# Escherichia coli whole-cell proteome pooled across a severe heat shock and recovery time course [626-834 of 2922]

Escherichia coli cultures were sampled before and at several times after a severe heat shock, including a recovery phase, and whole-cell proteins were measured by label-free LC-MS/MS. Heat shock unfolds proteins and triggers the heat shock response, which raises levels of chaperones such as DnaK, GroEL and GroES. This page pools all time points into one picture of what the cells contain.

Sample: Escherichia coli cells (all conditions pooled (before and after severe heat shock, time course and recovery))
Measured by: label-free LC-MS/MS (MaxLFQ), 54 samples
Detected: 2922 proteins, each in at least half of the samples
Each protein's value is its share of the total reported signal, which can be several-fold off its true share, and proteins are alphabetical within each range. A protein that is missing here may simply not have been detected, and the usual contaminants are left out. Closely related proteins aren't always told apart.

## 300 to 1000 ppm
Acetyl-coenzyme A synthetase (acs); Outer membrane protein assembly factor BamE (bamE); DNA-binding transcriptional regulator BolA (bolA); Chaperedoxin (cnoX); D-alanyl-D-alanine carboxypeptidase DacC (dacC); D-alanine--D-alanine ligase B (ddlB); Replicative DNA helicase DnaB (dnaB); Outer membrane lipoprotein DolP (dolP); NAD(P)H-flavin reductase (fre); Esterase FrsA (frsA); 1,4-alpha-glucan branching enzyme GlgB (glgB); Bifunctional protein GlmU (glmU); Protein GnsB (gnsB); GMP reductase (guaC); Protein HemY (hemY); Hemolysin expression-modulating protein Hha (hha); Anti-adapter protein IraP (iraP); Octaprenyl diphosphate synthase (ispB); D-tagatose-1,6-bisphosphate aldolase subunit KbaY (kbaY); 2-dehydro-3-deoxygluconokinase (kdgK); Molybdenum cofactor biosynthesis protein B (moaB); Malate:quinone oxidoreductase (mqo); N-acetylneuraminate lyase (nanA); NADH-quinone oxidoreductase subunit B (nuoB); NADH-quinone oxidoreductase subunit H (nuoH); Metalloprotease PmbA (pmbA); DNA polymerase I (polA); Pyruvate dehydrogenase [ubiquinone] (poxB); dTDP-4-dehydrorhamnose 3,5-epimerase (rfbC).
Small ribosomal subunit biogenesis GTPase RsgA (rsgA); Protein translocase subunit SecF (secF); Phosphoserine aminotransferase (serC); S-adenosylmethionine decarboxylase proenzyme (speD); Soluble pyridine nucleotide transhydrogenase (sthA); tRNA sulfurtransferase (thiI); Tol-Pal system protein TolB (tolB); Putative glycosyltransferase WbbK (wbbK); Tyrosine recombinase XerC (xerC); Uncharacterized protein YbiI (ybiI); Dye-decolorizing peroxidase YfeX (yfeX); Uncharacterized oxidoreductase YhhX (yhhX); Endoribonuclease YicC (yicC).

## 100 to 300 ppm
HTH-type transcriptional activator AaeR (aaeR); Bifunctional protein Aas (aas); N-acetylmuramoyl-L-alanine amidase AmiA (amiA); Aerobic respiration control sensor protein ArcB (arcB); Argininosuccinate lyase (argH); Arsenate reductase (arsC); Succinylornithine transaminase (astC); Transcriptional regulatory protein BaeR (baeR); Periplasmic beta-glucosidase (bglX).
Carbonic anhydrase 2 (can); Curved DNA-binding protein (cbpA); Multifunctional CCA protein (cca); Catabolite repressor/activator (cra); Sigma factor-binding protein Crl (crl); Cytochrome bd-I ubiquinol oxidase subunit 2 (cydB); Cytochrome bo(3) ubiquinol oxidase subunit 1 (cyoB); Serine acetyltransferase (cysE); Thiosulfate-binding protein (cysP).
Cysteine--tRNA ligase (cysS); Dual-action ribosomal maturation protein DarP (darP); Aerobic C4-dicarboxylate transport protein (dctA); GTPase Der (der); Probable serine transporter (dlsT); D-serine dehydratase (dsdA); Dipeptide and tripeptide permease A (dtpA); Deoxyuridine 5'-triphosphate nucleotidohydrolase (dut); Biopolymer transport protein ExbB (exbB).
Fatty acid metabolism regulator protein (fadR); FKBP-type 16 kDa peptidyl-prolyl cis-trans isomerase (fkpB); Flagellum-specific ATP synthase (fliI); Dihydrofolate synthase/folylpolyglutamate synthase (folC); Dihydroneopterin triphosphate 2'-epimerase (folX); Fumarate reductase subunit C (frdC); Fructoselysine 6-phosphate deglycase (frlB); PTS system fructose-specific EIIB'BC component (fruA); Multiphosphoryl transfer protein (fruB).
NADP-specific glutamate dehydrogenase (gdhA); Glyoxylate/hydroxypyruvate reductase B (ghrB); Glutarate 2-hydroxylase (glaH); Glycerol dehydrogenase (gldA); Glycogen debranching enzyme (glgX); Glucokinase (glk); Hydroxyacylglutathione hydrolase GloB (gloB); Anaerobic glycerol-3-phosphate dehydrogenase subunit C (glpC); Glutamate/aspartate import solute-binding protein (gltI).
Glutathione reductase (gor); Glutathione synthetase (gshB); GTPase HflX (hflX); Flavohemoprotein (hmp); ATP-dependent RNA helicase HrpA (hrpA); Type I restriction enzyme EcoKI methylase subunit (hsdM); Hexitol phosphatase B (hxpB); Hydrogenase-1 large chain (hyaB); Hydrogenase-2 operon protein HybA (hybA).
Branched-chain-amino-acid aminotransferase (ilvE); Acetolactate synthase isozyme 1 small subunit (ilvN); Outer-membrane lipoprotein LolB (lolB); Lipopolysaccharide export system ATP-binding protein LptB (lptB); LPS-assembly protein LptD (lptD); LPS-assembly lipoprotein LptE (lptE); Acyl-[acyl-carrier-protein]--UDP-N-acetylglucosamine O-acyltransferase (lpxA); Methylglyoxal synthase (mgsA); Intermembrane phospholipid transport system lipoprotein MlaA (mlaA).
Intermembrane phospholipid transport system binding protein MlaD (mlaD); UDP-N-acetylmuramate--L-alanyl-gamma-D-glutamyl-meso-2,6-diaminoheptandioate ligase (mpl); Mechanosensitive channel MscK (mscK); Peptide methionine sulfoxide reductase MsrA (msrA); Free methionine-R-sulfoxide reductase (msrC); Acidic protein MsyB (msyB); PTS system mannitol-specific EIICBA component (mtlA); Mannitol-1-phosphate 5-dehydrogenase (mtlD); Chromosome partition protein MukB (mukB).
Chromosome partition protein MukE (mukE); Chromosome partition protein MukF (mukF); Nicotinate-nucleotide pyrophosphorylase [carboxylating] (nadC); DNA-binding transcriptional dual regulator NagC (nagC); PTS system N-acetylglucosamine-specific EIICBA component (nagE); Nitrate/nitrite response regulator protein NarL (narL); N-ethylmaleimide reductase (nemA); Oxygen-insensitive NADPH nitroreductase (nfsA); ADP compounds hydrolase NudE (nudE).
Nucleoside permease NupC (nupC); Oligopeptide transport system permease protein OppB (oppB); Poly(A) polymerase I (pcnB); Pyridoxine/pyridoxamine 5'-phosphate oxidase (pdxH); ATP-dependent 6-phosphofructokinase isozyme 2 (pfkB); Pyruvate formate-lyase 1-activating enzyme (pflA); Low-affinity inorganic phosphate transporter PitA (pitA); NAD(P) transhydrogenase subunit alpha (pntA); Spermidine/putrescine import ATP-binding protein PotA (potA).
Polyphosphate kinase (ppk); Pyrimidine/purine nucleoside phosphorylase (ppnP); Phosphoenolpyruvate synthase regulatory protein (ppsR); NAD-dependent dihydropyrimidine dehydrogenase subunit PreT (preT); Peptide chain release factor RF1 (prfA); Ribosomal protein L11 methyltransferase (prmA); Glycine betaine/proline betaine transport system ATP-binding protein ProV (proV); Phosphatidylserine decarboxylase proenzyme (psd); Phosphate-binding protein PstS (pstS).
Peptidyl-tRNA hydrolase (pth); Nitrogen regulatory protein (ptsN); Adenylosuccinate lyase (purB); Formyltetrahydrofolate deformylase (purU); Uridylate kinase (pyrH); Quinone oxidoreductase 1 (qorA); S-adenosylmethionine:tRNA ribosyltransferase-isomerase (queA); DNA repair protein RadA (radA); RNase adapter protein RapZ (rapZ).
Ribosome maturation factor RimM (rimM); Ribosomal RNA large subunit methyltransferase I (rlmI); Ribosomal RNA large subunit methyltransferase J (rlmJ); Ribosomal RNA large subunit methyltransferase K/L (rlmL); Dual-specificity RNA methyltransferase RlmN (rlmN); Ribosomal large subunit pseudouridine synthase C (rluC); Ribosomal large subunit pseudouridine synthase D (rluD); Ribonuclease D (rnd); Protein rof (rof).
Ribosomal RNA small subunit methyltransferase C (rsmC); Ribosomal RNA small subunit methyltransferase J (rsmJ); Selenide, water dikinase (selD); Protein SlyX (slyX); PTS system glucitol/sorbitol-specific EIIA component (srlB); ATP-dependent RNA helicase SrmB (srmB); Stringent starvation protein B (sspB); Translocation and assembly module subunit TamA (tamA); L-threonine dehydratase catabolic TdcB (tdcB).
Bifunctional aspartokinase/homoserine dehydrogenase 1 (thrA); Threonine synthase (thrC); Low affinity tryptophan permease (tnaB); tRNA pseudouridine synthase B (truB); tRNA N6-adenosine threonylcarbamoyltransferase (tsaD); Uracil-DNA glycosylase (ung); USG-1 protein (usg); ATP-binding protein Uup (uup); Response regulator UvrY (uvrY).
D-mannonate oxidoreductase (uxuB); Lipopolysaccharide heptosyltransferase 3 (waaQ); UDP-N-acetyl-D-mannosamine dehydrogenase (wecC); Uncharacterized HTH-type transcriptional regulator YafC (yafC); D-xylonate dehydratase YagF (yagF); Uncharacterized protein YahJ (yahJ); Uncharacterized protein YbcK (ybcK); Uncharacterized protein YbeL (ybeL); Uncharacterized protein YbiB (ybiB).
UPF0145 protein YbjQ (ybjQ); UPF0434 protein YcaR (ycaR); Uncharacterized protein YciO (yciO); Uncharacterized lipoprotein YdcL (ydcL); Putative selenoprotein YdfZ (ydfZ); UPF0304 protein YfbU (yfbU); Phosphodiesterase YfcE (yfcE); Uncharacterized protein YfeY (yfeY); Uncharacterized oxidoreductase YghA (yghA).
Probable quinol monooxygenase YgiN (ygiN); UPF0313 protein YgiQ (ygiQ); Probable HTH-type transcriptional regulator YhaJ (yhaJ); Uncharacterized protein YhcN (yhcN); Protein YhgF (yhgF); Probable lipoprotein YiaD (yiaD); Sugar phosphatase YidA (yidA); Der GTPase-activating protein YihI (yihI); Uncharacterized protein YiiQ (yiiQ).
Uncharacterized protein YncE (yncE); Probable dimethyl sulfoxide reductase chain YnfF (ynfF); Probable ketoamine kinase YniA (yniA); Protein YqjC (yqjC); Cell division protein ZapA (zapA).